## Sialidase-3 (Neu3), Rattus norvegicus

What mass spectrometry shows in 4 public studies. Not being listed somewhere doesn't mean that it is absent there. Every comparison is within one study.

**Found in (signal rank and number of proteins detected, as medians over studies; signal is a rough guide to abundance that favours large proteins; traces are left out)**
- spinal cord — no. 2800 of 6900 (2 studies, 2700 to 2900)
- heart left ventricle — no. 2200 of 3900 (1 study)

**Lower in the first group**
- 7-day myotubes vs undifferentiated myoblasts — membrane-enriched fraction of rat L6 myoblast cell line differentiated into myotubes — 1.4x (n=3)